## Sus scrofa HSCB, HscB mitochondrial iron-sulfur cluster cochaperone

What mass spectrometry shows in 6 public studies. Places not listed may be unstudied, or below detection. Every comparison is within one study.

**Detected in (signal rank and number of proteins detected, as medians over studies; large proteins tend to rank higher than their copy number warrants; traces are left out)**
  sperm | no. 800 of 1700 (1 study)
  sperm | no. 1200 of 1800 (1 study)
  heart left ventricle | no. 2000 of 3500 (1 study)
  caudate nucleus | no. 3100 of 5100 (1 study)
  pancreas | no. 3800 of 6900 (1 study)
  cerebral cortex | no. 3200 of 4600 (1 study)
  pancreatic ductal organoids | no. 5200 of 8300 (1 study)